Uncharacterized protein (PLK4) in Sus scrofa

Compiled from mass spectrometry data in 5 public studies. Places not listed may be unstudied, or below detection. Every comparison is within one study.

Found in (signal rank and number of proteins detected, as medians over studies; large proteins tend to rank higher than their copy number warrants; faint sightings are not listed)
- sperm | no. 740 of 1700 (1 study)
- sperm | no. 820 of 1800 (1 study)
- IPEC-J2 cells | no. 970 of 2000 (1 study)
- IPEC-J2 cells (Sus scrofa with Salmonella enterica) | no. 1200 of 2100 (1 study)
- endometrium | no. 1900 of 5100 (1 study)
- liver | no. 3700 of 5600 (1 study)